== Proteins of the Atlantic salmon cerebellum at 14 °C (rows 1–258 of 9322) ==

The cerebellum was dissected from post-smolt Atlantic salmon (about 450 g) in the control group of a ten-week warming trial, held in seawater at 15 °C and then 14 °C. In fish, as in other vertebrates, the cerebellum coordinates movement and balance. It is packed with small granule neurons.

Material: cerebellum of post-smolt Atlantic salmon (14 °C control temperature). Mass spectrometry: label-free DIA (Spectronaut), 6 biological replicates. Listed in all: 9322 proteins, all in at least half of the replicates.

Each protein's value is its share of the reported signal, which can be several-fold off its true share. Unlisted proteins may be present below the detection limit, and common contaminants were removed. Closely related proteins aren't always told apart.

{"Gene": "LOC106601614", "Protein name": "Tubulin beta chain", "Abundance (ppm)": 38000}
{"Gene": "LOC100380681", "Protein name": "Tubulin alpha chain", "Abundance (ppm)": 34000}
{"Gene": "LOC106600082", "Protein name": "Histone H4", "Abundance (ppm)": 25000}
{"Gene": "LOC106564005", "Protein name": "Actin, cytoplasmic 1-like", "Abundance (ppm)": 21000}
{"Gene": "LOC106569359", "Protein name": "Histone H2B", "Abundance (ppm)": 15000}
{"Gene": "B3GLT", "Protein name": "Beta-1,3-glucosyltransferase", "Abundance (ppm)": 14000}
{"Gene": "LOC106586921", "Protein name": "Tubulin alpha chain", "Abundance (ppm)": 13000}
{"Gene": "H2AX", "Protein name": "Histone H2A", "Abundance (ppm)": 12000}
{"Gene": "FABP4", "Protein name": "Fatty acid-binding protein, adipocyte", "Abundance (ppm)": 12000}
{"Gene": "LOC106574724", "Protein name": "Sodium/potassium-transporting ATPase subunit alpha", "Abundance (ppm)": 9800}
{"Gene": "G3P", "Protein name": "Glyceraldehyde-3-phosphate dehydrogenase", "Abundance (ppm)": 9600}
{"Gene": "LOC100196679", "Protein name": "ATP synthase subunit beta", "Abundance (ppm)": 9400}
{"Gene": "atp5a1", "Protein name": "ATP synthase subunit alpha", "Abundance (ppm)": 9100}
{"Gene": "KCRB", "Protein name": "creatine kinase", "Abundance (ppm)": 8600}
{"Gene": "ENOA", "Protein name": "phosphopyruvate hydratase", "Abundance (ppm)": 8300}
{"Gene": "LOC106580784", "Protein name": "14-3-3 protein epsilon-like isoform X1", "Abundance (ppm)": 7500}
{"Gene": "TBB5", "Protein name": "Tubulin beta chain", "Abundance (ppm)": 6800}
{"Gene": "FABP7", "Protein name": "Fatty acid-binding protein, brain", "Abundance (ppm)": 6600}
{"Gene": "LOC106599713", "Protein name": "Tubulin beta chain", "Abundance (ppm)": 6200}
{"Gene": "LOC106598524", "Protein name": "Neurofilament medium polypeptide-like", "Abundance (ppm)": 6100}
{"Gene": "MDHM", "Protein name": "Malate dehydrogenase", "Abundance (ppm)": 6000}
{"Gene": "dpyl3", "Protein name": "Dihydropyrimidinase-related protein 3 isoform X1", "Abundance (ppm)": 5600}
{"Gene": "LOC106587214", "Protein name": "Pyruvate kinase", "Abundance (ppm)": 5500}
{"Gene": "h3f3a", "Protein name": "Histone H3", "Abundance (ppm)": 5300}
{"Gene": "LOC106575536", "Protein name": "Tubulin alpha chain", "Abundance (ppm)": 5300}
{"Gene": "LOC106585868", "Protein name": "Malate dehydrogenase", "Abundance (ppm)": 4500}
{"Gene": "LOC106605407", "Protein name": "Tubulin beta chain", "Abundance (ppm)": 4300}
{"Gene": "LOC106606192", "Protein name": "Actin, non-muscle 6.2", "Abundance (ppm)": 4300}
{"Gene": "LOC106563220", "Protein name": "Dihydropyrimidinase-related protein 2 isoform X1", "Abundance (ppm)": 4100}
{"Gene": "LOC106590085", "Protein name": "Tubulin beta chain", "Abundance (ppm)": 4100}
{"Gene": "LOC106600414", "Protein name": "dynamin GTPase", "Abundance (ppm)": 3900}
{"Gene": "COF2", "Protein name": "Cofilin-2", "Abundance (ppm)": 3800}
{"Gene": "ALDOA", "Protein name": "Fructose-bisphosphate aldolase", "Abundance (ppm)": 3700}
{"Gene": "tbb2c", "Protein name": "Tubulin beta chain", "Abundance (ppm)": 3600}
{"Gene": "LDHB", "Protein name": "L-lactate dehydrogenase", "Abundance (ppm)": 3500}
{"Gene": "ppia1", "Protein name": "Peptidyl-prolyl cis-trans isomerase", "Abundance (ppm)": 3400}
{"Gene": "LOC106580645", "Protein name": "Probable glutamate receptor", "Abundance (ppm)": 3400}
{"Gene": "LOC106605102", "Protein name": "Sodium/potassium-transporting ATPase subunit alpha", "Abundance (ppm)": 3200}
{"Gene": "TBB1", "Protein name": "Tubulin beta chain", "Abundance (ppm)": 3100}
{"Gene": "S100B", "Protein name": "Calcium binding protein beta", "Abundance (ppm)": 3000}
{"Gene": "VDAC2", "Protein name": "Voltage-dependent anion-selective channel protein 2", "Abundance (ppm)": 3000}
{"Gene": "LOC106583880", "Protein name": "Vesicle-fusing ATPase", "Abundance (ppm)": 2800}
{"Gene": "LOC100194623", "Protein name": "Fructose-bisphosphate aldolase", "Abundance (ppm)": 2700}
{"Gene": "LOC106613013", "Protein name": "Heat shock cognate 70 kDa protein-like isoform X2", "Abundance (ppm)": 2600}
{"Gene": "hs90b", "Protein name": "Heat shock protein HSP 90-beta isoform X1", "Abundance (ppm)": 2500}
{"Gene": "EPD1", "Protein name": "Ependymin-1", "Abundance (ppm)": 2500}
{"Gene": "LOC106561670", "Protein name": "L-lactate dehydrogenase", "Abundance (ppm)": 2400}
{"Gene": "LOC106613051", "Protein name": "Tubulin beta chain", "Abundance (ppm)": 2300}
{"Gene": "ADT2", "Protein name": "ADP/ATP translocase", "Abundance (ppm)": 2300}
{"Gene": "alb2", "Protein name": "Albumin 2", "Abundance (ppm)": 2300}
{"Gene": "VDAC1", "Protein name": "Voltage-dependent anion-selective channel protein 1", "Abundance (ppm)": 2300}
{"Gene": "ALDOC", "Protein name": "Fructose-bisphosphate aldolase", "Abundance (ppm)": 2300}
{"Gene": "LOC100194640", "Protein name": "Isocitrate dehydrogenase", "Abundance (ppm)": 2300}
{"Gene": "LOC106584177", "Protein name": "Glutamine synthetase", "Abundance (ppm)": 2300}
{"Gene": "STX1B", "Protein name": "Syntaxin-1B", "Abundance (ppm)": 2200}
{"Gene": "myp0", "Protein name": "Myelin P0 protein isoform X1", "Abundance (ppm)": 2200}
{"Gene": "LOC106566383", "Protein name": "phosphopyruvate hydratase", "Abundance (ppm)": 2100}
{"Gene": "LOC106565438", "Protein name": "Tubulin alpha chain", "Abundance (ppm)": 2000}
{"Gene": "LOC106582524", "Protein name": "Tubulin alpha chain", "Abundance (ppm)": 2000}
{"Gene": "ef1a", "Protein name": "Elongation factor 1-alpha", "Abundance (ppm)": 2000}
{"Gene": "ATP5H", "Protein name": "ATP synthase subunit d, mitochondrial", "Abundance (ppm)": 1900}
{"Gene": "LOC100194659", "Protein name": "Ubiquitin-60S ribosomal protein L40", "Abundance (ppm)": 1900}
{"Gene": "CASQ1", "Protein name": "Calsequestrin", "Abundance (ppm)": 1900}
{"Gene": "LOC106563129", "Protein name": "Syntaxin-binding protein 1-like isoform X1", "Abundance (ppm)": 1900}
{"Gene": "LOC106564313", "Protein name": "Phosphoglycerate mutase", "Abundance (ppm)": 1900}
{"Gene": "LOC106608170", "Protein name": "Actin, alpha cardiac muscle 1-like", "Abundance (ppm)": 1800}
{"Gene": "LOC106562832", "Protein name": "Spectrin alpha chain, non-erythrocytic 1-like isoform X1", "Abundance (ppm)": 1800}
{"Gene": "tuba8l2", "Protein name": "Tubulin alpha chain", "Abundance (ppm)": 1800}
{"Gene": "LOC106607262", "Protein name": "Synaptic vesicle membrane protein VAT-1 homolog", "Abundance (ppm)": 1800}
{"Gene": "LOC106580568", "Protein name": "ATP synthase subunit alpha", "Abundance (ppm)": 1800}
{"Gene": "VATA", "Protein name": "H(+)-transporting two-sector ATPase", "Abundance (ppm)": 1700}
{"Gene": "ANX13", "Protein name": "Annexin", "Abundance (ppm)": 1600}
{"Gene": "LOC106567513", "Protein name": "Dihydropyrimidinase-related protein 3-like isoform X1", "Abundance (ppm)": 1600}
{"Gene": "LOC106584897", "Protein name": "calcium/calmodulin-dependent protein kinase", "Abundance (ppm)": 1600}
{"Gene": "COX41", "Protein name": "Cytochrome c oxidase subunit 4", "Abundance (ppm)": 1600}
{"Gene": "ina", "Protein name": "Alpha-internexin", "Abundance (ppm)": 1600}
{"Gene": "LOC106572524", "Protein name": "Citrate synthase", "Abundance (ppm)": 1500}
{"Gene": "CAHZ", "Protein name": "Carbonic anhydrase", "Abundance (ppm)": 1500}
{"Gene": "LOC106576044", "Protein name": "Synapsin-3-like", "Abundance (ppm)": 1500}
{"Gene": "TPIS", "Protein name": "Triosephosphate isomerase", "Abundance (ppm)": 1500}
{"Gene": "LOC106613741", "Protein name": "Cold-inducible RNA-binding protein B-like isoform X2", "Abundance (ppm)": 1500}
{"Gene": "LOC106600490", "Protein name": "Myelin protein P0-like isoform X1", "Abundance (ppm)": 1500}
{"Gene": "LOC106577387", "Protein name": "Malate dehydrogenase", "Abundance (ppm)": 1500}
{"Gene": "LOC106580690", "Protein name": "Dehydrogenase/reductase SDR family member 12-like isoform X1", "Abundance (ppm)": 1500}
{"Gene": "KCRT", "Protein name": "creatine kinase", "Abundance (ppm)": 1500}
{"Gene": "LOC106585556", "Protein name": "Dihydropyrimidinase-related protein 2-like", "Abundance (ppm)": 1500}
{"Gene": "LOC106601239", "Protein name": "Aconitate hydratase, mitochondrial", "Abundance (ppm)": 1500}
{"Gene": "atp5f1", "Protein name": "ATP synthase subunit b", "Abundance (ppm)": 1400}
{"Gene": "vdac3", "Protein name": "Voltage-dependent anion channel 3 isoform X1", "Abundance (ppm)": 1400}
{"Gene": "LOC106595370", "Protein name": "Fascin", "Abundance (ppm)": 1400}
{"Gene": "H2AW", "Protein name": "Core histone macro-H2A", "Abundance (ppm)": 1400}
{"Gene": "LOC106585106", "Protein name": "Low molecular weight neuronal intermediate filament-like", "Abundance (ppm)": 1400}
{"Gene": "LOC106582505", "Protein name": "Tubulin alpha chain", "Abundance (ppm)": 1300}
{"Gene": "idh3a", "Protein name": "Isocitrate dehydrogenase", "Abundance (ppm)": 1300}
{"Gene": "LOC106563481", "Protein name": "Peroxiredoxin-5", "Abundance (ppm)": 1300}
{"Gene": "LOC106581108", "Protein name": "Clathrin heavy chain", "Abundance (ppm)": 1300}
{"Gene": "LOC106566654", "Protein name": "14-3-3 protein beta/alpha-2", "Abundance (ppm)": 1300}
{"Gene": "LOC106582657", "Protein name": "14-3-3 protein beta/alpha-1", "Abundance (ppm)": 1300}
{"Gene": "1433B", "Protein name": "14-3-3 protein theta", "Abundance (ppm)": 1300}
{"Gene": "LOC106582807", "Protein name": "Glutamate receptor", "Abundance (ppm)": 1300}
{"Gene": "epd2", "Protein name": "Ependymin-2", "Abundance (ppm)": 1300}
{"Gene": "LOC106583351", "Protein name": "Triosephosphate isomerase", "Abundance (ppm)": 1300}
{"Gene": "LOC106611464", "Protein name": "Serine/arginine-rich splicing factor 5-like", "Abundance (ppm)": 1200}
{"Gene": "LOC106563593", "Protein name": "H(+)-transporting two-sector ATPase", "Abundance (ppm)": 1200}
{"Gene": "PPIA", "Protein name": "Peptidyl-prolyl cis-trans isomerase", "Abundance (ppm)": 1200}
{"Gene": "KCRU", "Protein name": "creatine kinase", "Abundance (ppm)": 1200}
{"Gene": "LOC106562702", "Protein name": "Voltage-dependent anion-selective channel protein 2-like isoform X1", "Abundance (ppm)": 1200}
{"Gene": "LOC106573600", "Protein name": "Cold-inducible RNA-binding protein B-like isoform X1", "Abundance (ppm)": 1200}
{"Gene": "LOC106589533", "Protein name": "Aconitate hydratase, mitochondrial", "Abundance (ppm)": 1200}
{"Gene": "LOC106612788", "Protein name": "Fructose-bisphosphate aldolase", "Abundance (ppm)": 1200}
{"Gene": "LOC106603064", "Protein name": "Pyruvate dehydrogenase E1 component subunit alpha", "Abundance (ppm)": 1200}
{"Gene": "LOC106609353", "Protein name": "Rab GDP dissociation inhibitor", "Abundance (ppm)": 1100}
{"Gene": "kad", "Protein name": "Adenylate kinase isoenzyme 1", "Abundance (ppm)": 1100}
{"Gene": "CALM", "Protein name": "Calmodulin", "Abundance (ppm)": 1100}
{"Gene": "fabp3", "Protein name": "Fatty acid-binding protein, heart", "Abundance (ppm)": 1100}
{"Gene": "LOC106601018", "Protein name": "Heat shock 70 kDa protein-like", "Abundance (ppm)": 1100}
{"Gene": "LOC106601051", "Protein name": "Hemoglobin subunit beta-like", "Abundance (ppm)": 1100}
{"Gene": "LOC106601521", "Protein name": "Glial fibrillary acidic protein-like", "Abundance (ppm)": 1100}
{"Gene": "ap180", "Protein name": "Clathrin coat assembly protein AP180 isoform X1", "Abundance (ppm)": 1100}
{"Gene": "VATB2", "Protein name": "Vacuolar proton pump subunit B", "Abundance (ppm)": 1100}
{"Gene": "LOC106589748", "Protein name": "Gamma-adducin-like", "Abundance (ppm)": 1000}
{"Gene": "LOC106571703", "Protein name": "Protein Z-dependent protease inhibitor-like", "Abundance (ppm)": 1000}
{"Gene": "WDR1", "Protein name": "WD repeat-containing protein 1", "Abundance (ppm)": 1000}
{"Gene": "LOC106572585", "Protein name": "Heterogeneous nuclear ribonucleoprotein A1-like isoform X1", "Abundance (ppm)": 1000}
{"Gene": "UCHL1", "Protein name": "Ubiquitin carboxyl-terminal hydrolase", "Abundance (ppm)": 1000}
{"Gene": "LOC106571252", "Protein name": "14-3-3 protein zeta", "Abundance (ppm)": 1000}
{"Gene": "dnm1", "Protein name": "dynamin GTPase", "Abundance (ppm)": 1000}
{"Gene": "LOC106607300", "Protein name": "V-type proton ATPase subunit a", "Abundance (ppm)": 1000}
{"Gene": "LOC106572620", "Protein name": "Rab GDP dissociation inhibitor", "Abundance (ppm)": 1000}
{"Gene": "LOC106609471", "Protein name": "V-type proton ATPase subunit E 1-like", "Abundance (ppm)": 1000}
{"Gene": "LOC106584644", "Protein name": "Microtubule-associated protein 1B-like isoform X1", "Abundance (ppm)": 990}
{"Gene": "LOC106564629", "Protein name": "Glial fibrillary acidic protein-like", "Abundance (ppm)": 980}
{"Gene": "ddx39b", "Protein name": "RNA helicase", "Abundance (ppm)": 980}
{"Gene": "NDKA", "Protein name": "Nucleoside diphosphate kinase", "Abundance (ppm)": 980}
{"Gene": "pdhb", "Protein name": "Pyruvate dehydrogenase E1 component subunit beta", "Abundance (ppm)": 980}
{"Gene": "LOC106569430", "Protein name": "Transitional endoplasmic reticulum ATPase", "Abundance (ppm)": 980}
{"Gene": "SFRS3", "Protein name": "Serine/arginine-rich splicing factor 3-like", "Abundance (ppm)": 960}
{"Gene": "GBB1", "Protein name": "Guanine nucleotide-binding protein G(I)/G(S)/G(T) subunit beta-1 isoform X1", "Abundance (ppm)": 950}
{"Gene": "EF2", "Protein name": "Elongation factor 2", "Abundance (ppm)": 930}
{"Gene": "LOC106588477", "Protein name": "Adenylyl cyclase-associated protein", "Abundance (ppm)": 930}
{"Gene": "PP2AB", "Protein name": "Serine/threonine-protein phosphatase", "Abundance (ppm)": 930}
{"Gene": "PGK", "Protein name": "Phosphoglycerate kinase", "Abundance (ppm)": 920}
{"Gene": "LOC106590208", "Protein name": "Carbonic anhydrase", "Abundance (ppm)": 920}
{"Gene": "GLNA", "Protein name": "Glutamine synthetase", "Abundance (ppm)": 920}
{"Gene": "LOC100136353", "Protein name": "Nucleoside diphosphate kinase", "Abundance (ppm)": 920}
{"Gene": "LOC106579888", "Protein name": "Synapsin-1-like isoform X1", "Abundance (ppm)": 890}
{"Gene": "LOC106599582", "Protein name": "Carbonic anhydrase-related protein-like isoform X1", "Abundance (ppm)": 870}
{"Gene": "LOC106567272", "Protein name": "Syntaxin-binding protein 1 isoform X1", "Abundance (ppm)": 840}
{"Gene": "LOC106571954", "Protein name": "Poly(RC)-binding protein 2 isoform X1", "Abundance (ppm)": 840}
{"Gene": "LOC106610295", "Protein name": "Endophilin-A1-like isoform X1", "Abundance (ppm)": 840}
{"Gene": "LOC106576545", "Protein name": "phosphopyruvate hydratase", "Abundance (ppm)": 830}
{"Gene": "PGAM1", "Protein name": "Phosphoglycerate mutase", "Abundance (ppm)": 820}
{"Gene": "sucla2", "Protein name": "Succinate--CoA ligase", "Abundance (ppm)": 810}
{"Gene": "LOC100194724", "Protein name": "ATP synthase subunit O, mitochondrial", "Abundance (ppm)": 810}
{"Gene": "LOC106580499", "Protein name": "Low molecular weight neuronal intermediate filament-like", "Abundance (ppm)": 810}
{"Gene": "aldoc", "Protein name": "Fructose-bisphosphate aldolase", "Abundance (ppm)": 790}
{"Gene": "LOC106564857", "Protein name": "Malate dehydrogenase", "Abundance (ppm)": 790}
{"Gene": "ATP5E", "Protein name": "ATP synthase subunit epsilon, mitochondrial", "Abundance (ppm)": 790}
{"Gene": "LOC106608116", "Protein name": "Visinin-like protein 1", "Abundance (ppm)": 790}
{"Gene": "LOC106574227", "Protein name": "Uncharacterized protein C7orf57 homolog isoform X1", "Abundance (ppm)": 790}
{"Gene": "SYF1", "Protein name": "Pre-mRNA-splicing factor SYF1", "Abundance (ppm)": 780}
{"Gene": "atp5c1", "Protein name": "ATP synthase subunit gamma", "Abundance (ppm)": 780}
{"Gene": "STMN1", "Protein name": "Stathmin", "Abundance (ppm)": 780}
{"Gene": "phb", "Protein name": "Prohibitin", "Abundance (ppm)": 780}
{"Gene": "LOC106566662", "Protein name": "Sarcolemmal membrane-associated protein-like isoform X1", "Abundance (ppm)": 770}
{"Gene": "MYEF2", "Protein name": "Myelin expression factor 2", "Abundance (ppm)": 770}
{"Gene": "LOC100136430", "Protein name": "60 kDa heat shock protein, mitochondrial", "Abundance (ppm)": 770}
{"Gene": "LOC106567284", "Protein name": "Synaptotagmin", "Abundance (ppm)": 760}
{"Gene": "LOC106567728", "Protein name": "Neural cell adhesion molecule 1-like isoform X1", "Abundance (ppm)": 760}
{"Gene": "LOC106603043", "Protein name": "ADP/ATP translocase", "Abundance (ppm)": 760}
{"Gene": "P84408", "Protein name": "Histone H1", "Abundance (ppm)": 750}
{"Gene": "atp5l", "Protein name": "ATP synthase subunit", "Abundance (ppm)": 750}
{"Gene": "LOC106577905", "Protein name": "ATP-dependent RNA helicase", "Abundance (ppm)": 750}
{"Gene": "LOC106572081", "Protein name": "Protein NDRG3-like isoform X1", "Abundance (ppm)": 740}
{"Gene": "LOC106560389", "Protein name": "Desmocollin-2-like isoform X1", "Abundance (ppm)": 730}
{"Gene": "VATG1", "Protein name": "V-type proton ATPase subunit G", "Abundance (ppm)": 730}
{"Gene": "LOC106573351", "Protein name": "Amino acid transporter", "Abundance (ppm)": 730}
{"Gene": "LOC106568273", "Protein name": "Voltage-dependent anion-selective channel protein 2-like isoform X1", "Abundance (ppm)": 730}
{"Gene": "LOC106586883", "Protein name": "Hemopexin", "Abundance (ppm)": 720}
{"Gene": "LOC106587424", "Protein name": "Guanine nucleotide-binding protein G(O) subunit alpha-like", "Abundance (ppm)": 720}
{"Gene": "LOC106589387", "Protein name": "Actin, aortic smooth muscle", "Abundance (ppm)": 710}
{"Gene": "LOC106605072", "Protein name": "Myelin basic protein", "Abundance (ppm)": 710}
{"Gene": "trf", "Protein name": "Serotransferrin", "Abundance (ppm)": 710}
{"Gene": "LOC106606208", "Protein name": "Ras-related C3 botulinum toxin substrate 1-like", "Abundance (ppm)": 700}
{"Gene": "CYC", "Protein name": "Cytochrome c", "Abundance (ppm)": 700}
{"Gene": "LOC106609344", "Protein name": "Aconitate hydratase, mitochondrial", "Abundance (ppm)": 700}
{"Gene": "LOC106608154", "Protein name": "Ras-related protein Rab-15-like", "Abundance (ppm)": 690}
{"Gene": "LOC106564541", "Protein name": "Neuronal-specific septin-3-like", "Abundance (ppm)": 680}
{"Gene": "IDHP", "Protein name": "Isocitrate dehydrogenase", "Abundance (ppm)": 680}
{"Gene": "TCPQ", "Protein name": "T-complex protein 1 subunit theta", "Abundance (ppm)": 670}
{"Gene": "HNRPM", "Protein name": "Heterogeneous nuclear ribonucleoprotein M", "Abundance (ppm)": 660}
{"Gene": "LOC106587651", "Protein name": "Transaldolase", "Abundance (ppm)": 660}
{"Gene": "f10a1", "Protein name": "Hsc70-interacting protein isoform X1", "Abundance (ppm)": 660}
{"Gene": "GSTP1", "Protein name": "Glutathione S-transferase", "Abundance (ppm)": 650}
{"Gene": "LOC100380745", "Protein name": "AP complex subunit beta", "Abundance (ppm)": 650}
{"Gene": "LOC106586335", "Protein name": "Isocitrate dehydrogenase", "Abundance (ppm)": 650}
{"Gene": "LOC106565373", "Protein name": "non-specific serine/threonine protein kinase", "Abundance (ppm)": 640}
{"Gene": "COII", "Protein name": "Cytochrome c oxidase subunit 2", "Abundance (ppm)": 640}
{"Gene": "LOC106577998", "Protein name": "Protein NDRG2", "Abundance (ppm)": 640}
{"Gene": "LOC106572604", "Protein name": "Tubulin alpha chain", "Abundance (ppm)": 640}
{"Gene": "LOC106587747", "Protein name": "Microtubule-associated protein 1A-like", "Abundance (ppm)": 640}
{"Gene": "actc1", "Protein name": "Actin, alpha cardiac muscle 1", "Abundance (ppm)": 630}
{"Gene": "LOC106612287", "Protein name": "Neurofilament light polypeptide-like", "Abundance (ppm)": 630}
{"Gene": "hsp90", "Protein name": "Heat shock protein 90-beta 1", "Abundance (ppm)": 630}
{"Gene": "AT1B4", "Protein name": "Sodium/potassium-transporting ATPase subunit beta", "Abundance (ppm)": 630}
{"Gene": "pgk1", "Protein name": "Phosphoglycerate kinase", "Abundance (ppm)": 620}
{"Gene": "VIME", "Protein name": "Vimentin", "Abundance (ppm)": 620}
{"Gene": "LOC106587691", "Protein name": "Aminopeptidase", "Abundance (ppm)": 620}
{"Gene": "LOC106563938", "Protein name": "Serine/arginine-rich splicing factor 1B-like", "Abundance (ppm)": 620}
{"Gene": "LOC106585993", "Protein name": "Protein RUFY3-like", "Abundance (ppm)": 610}
{"Gene": "dlat", "Protein name": "Acetyltransferase component of pyruvate dehydrogenase complex", "Abundance (ppm)": 610}
{"Gene": "PYGM", "Protein name": "Alpha-1,4 glucan phosphorylase", "Abundance (ppm)": 610}
{"Gene": "ckm2", "Protein name": "creatine kinase", "Abundance (ppm)": 600}
{"Gene": "LOC106587404", "Protein name": "Aspartate aminotransferase", "Abundance (ppm)": 600}
{"Gene": "LOC106561706", "Protein name": "Endoplasmin-like", "Abundance (ppm)": 600}
{"Gene": "hspa8", "Protein name": "Heat shock cognate 70 kDa protein", "Abundance (ppm)": 600}
{"Gene": "ahcy", "Protein name": "Adenosylhomocysteinase", "Abundance (ppm)": 590}
{"Gene": "LOC106583920", "Protein name": "AP-2 complex subunit alpha", "Abundance (ppm)": 590}
{"Gene": "LOC106583606", "Protein name": "Keratin, type I cytoskeletal 18-like", "Abundance (ppm)": 580}
{"Gene": "syp", "Protein name": "Synaptophysin isoform X1", "Abundance (ppm)": 580}
{"Gene": "LOC106571977", "Protein name": "Transketolase-like", "Abundance (ppm)": 570}
{"Gene": "PDIA3", "Protein name": "Protein disulfide-isomerase", "Abundance (ppm)": 570}
{"Gene": "LOC106569199", "Protein name": "Glutamine synthetase", "Abundance (ppm)": 570}
{"Gene": "uqcrc2", "Protein name": "Cytochrome b-c1 complex subunit 2, mitochondrial", "Abundance (ppm)": 570}
{"Gene": "LOC106577244", "Protein name": "Sidoreflexin", "Abundance (ppm)": 560}
{"Gene": "tbb3", "Protein name": "Tubulin beta-3 chain isoform X1", "Abundance (ppm)": 560}
{"Gene": "LOC106565970", "Protein name": "Glutamate receptor", "Abundance (ppm)": 560}
{"Gene": "NDUS3", "Protein name": "NADH dehydrogenase [ubiquinone] iron-sulfur protein 3, mitochondrial", "Abundance (ppm)": 560}
{"Gene": "LOC106605402", "Protein name": "Uncharacterized protein LOC106605402", "Abundance (ppm)": 560}
{"Gene": "LOC106565806", "Protein name": "Cytochrome b-c1 complex subunit 1, mitochondrial-like", "Abundance (ppm)": 560}
{"Gene": "LOC106586934", "Protein name": "Tubulin beta chain", "Abundance (ppm)": 550}
{"Gene": "gnao1", "Protein name": "Guanine nucleotide-binding protein G(O) subunit alpha isoform X1", "Abundance (ppm)": 550}
{"Gene": "LOC106571745", "Protein name": "Beta-soluble NSF attachment protein isoform X1", "Abundance (ppm)": 550}
{"Gene": "LOC106612607", "Protein name": "Heterogeneous nuclear ribonucleoprotein L-like isoform X1", "Abundance (ppm)": 550}
{"Gene": "LOC106598511", "Protein name": "Reticulon", "Abundance (ppm)": 550}
{"Gene": "LOC106604734", "Protein name": "Ras-related protein Rab-6A-like isoform X3", "Abundance (ppm)": 550}
{"Gene": "TKT", "Protein name": "Transketolase", "Abundance (ppm)": 550}
{"Gene": "trap1", "Protein name": "Heat shock protein 75 kDa, mitochondrial", "Abundance (ppm)": 530}
{"Gene": "LOC106567502", "Protein name": "Septin", "Abundance (ppm)": 530}
{"Gene": "LOC106570083", "Protein name": "Heterogeneous nuclear ribonucleoprotein R-like isoform X2", "Abundance (ppm)": 530}
{"Gene": "LOC106607199", "Protein name": "Multifunctional fusion protein", "Abundance (ppm)": 530}
{"Gene": "ran", "Protein name": "GTP-binding nuclear protein Ran", "Abundance (ppm)": 520}
{"Gene": "acat1", "Protein name": "Acetyl-CoA acetyltransferase, mitochondrial", "Abundance (ppm)": 520}
{"Gene": "LOC106580290", "Protein name": "Neurofilament heavy polypeptide-like isoform X1", "Abundance (ppm)": 520}
{"Gene": "LOC106583101", "Protein name": "Succinate dehydrogenase [ubiquinone] iron-sulfur subunit, mitochondrial", "Abundance (ppm)": 520}
{"Gene": "AATC", "Protein name": "Aspartate aminotransferase", "Abundance (ppm)": 520}
{"Gene": "LOC106573575", "Protein name": "Ras-related protein Rab-11B-like", "Abundance (ppm)": 510}
{"Gene": "LOC100380864", "Protein name": "KH domain-containing, RNA-binding, signal transduction-associated protein 1 isoform X1", "Abundance (ppm)": 500}
{"Gene": "LOC106577599", "Protein name": "Rap1 GTPase-GDP dissociation stimulator 1-like isoform X1", "Abundance (ppm)": 500}
{"Gene": "LOC106565329", "Protein name": "Calcium-dependent secretion activator 1-like isoform X1", "Abundance (ppm)": 500}
{"Gene": "LOC106610028", "Protein name": "Succinate--CoA ligase", "Abundance (ppm)": 500}
{"Gene": "LOC106566274", "Protein name": "Synapsin-2-like", "Abundance (ppm)": 500}
{"Gene": "LOC106572042", "Protein name": "Transforming protein RhoA-like isoform X1", "Abundance (ppm)": 500}
{"Gene": "ROA0", "Protein name": "Heterogeneous nuclear ribonucleoprotein A0", "Abundance (ppm)": 500}
{"Gene": "LOC106584548", "Protein name": "Dihydrolipoyl dehydrogenase", "Abundance (ppm)": 500}
{"Gene": "GRP75", "Protein name": "Stress-70 protein, mitochondrial", "Abundance (ppm)": 490}
{"Gene": "PHB2", "Protein name": "Prohibitin", "Abundance (ppm)": 490}
{"Gene": "LOC106583126", "Protein name": "F-box only protein 2-like", "Abundance (ppm)": 490}

Tubulins lead the list, followed by histone H4 and actin, and glycolytic and mitochondrial energy enzymes, creatine kinase B, 14-3-3 and a glutamate receptor are also abundant. Core histones rank higher than in most other brain regions, consistent with dense granule-cell nuclei.